Danio rerio Ras-associated and pleckstrin homology domains-containing protein 1b isoform 1 (raph1b) [A0A8M3AQ39]

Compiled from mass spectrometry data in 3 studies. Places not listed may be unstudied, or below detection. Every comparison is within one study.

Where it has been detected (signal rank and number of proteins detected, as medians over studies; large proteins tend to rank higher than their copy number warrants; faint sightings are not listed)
  larval trunk — #2500 of 5700 (1 study)
  embryo — #3700 of 7700 (1 study)
  PAC2 cells — #4000 of 6400 (1 study)

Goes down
  day 14 (stationary phase) vs day 8 (exponential phase), in zebrafish PAC2 embryonic cell line cultured cells: 1.9x (n=4)
  day 28 (late stationary phase) vs day 4 (early exponential phase), in zebrafish PAC2 embryonic cell line cultured cells: 1.8x (n=3)
  day 18 (early stationary phase) vs day 7 (mid-exponential phase), in zebrafish PAC2 embryonic cell line cultured cells: 1.6x (n=3)